**PhoH-like protein (PA3981), Pseudomonas aeruginosa [Q9HX38]**

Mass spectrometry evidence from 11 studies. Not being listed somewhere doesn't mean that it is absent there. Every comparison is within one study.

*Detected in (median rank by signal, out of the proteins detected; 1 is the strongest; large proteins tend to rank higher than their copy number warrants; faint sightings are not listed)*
- cultured cells (Pseudomonas aeruginosa with Pseudomonas phage WCHPA-P1): no. 380 of 3400 (1 study)
- cultured cells (Pseudomonas aeruginosa with Pseudomonas phage phiKZ): no. 630 of 3000 (2 studies, 510 to 750)
- cultured cells: no. 840 of 3100 (8 studies, middle half 760 to 1000)
- intracellular in epithelial cells (Pseudomonas aeruginosa with Homo sapiens): no. 1300 of 4200 (1 study)

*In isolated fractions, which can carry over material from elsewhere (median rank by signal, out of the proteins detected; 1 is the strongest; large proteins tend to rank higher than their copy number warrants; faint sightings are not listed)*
- cultured cells, extracellular vesicles: no. 510 of 1800 (1 study)